Caenorhabditis elegans mut-16 (MUTator) [Q9U3S5]

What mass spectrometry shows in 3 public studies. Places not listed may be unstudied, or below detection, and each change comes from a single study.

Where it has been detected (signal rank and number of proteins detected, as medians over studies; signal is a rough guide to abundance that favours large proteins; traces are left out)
- whole animal — no. 3200 of 6000 (1 study)
- young adult — no. 3400 of 5400 (1 study)

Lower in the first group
- UV-B (60 mJ/cm2, 6 h) vs mock treatment — whole L1 larvae of Caenorhabditis elegans lin-52(n771) mutants — 1.5x (n=5)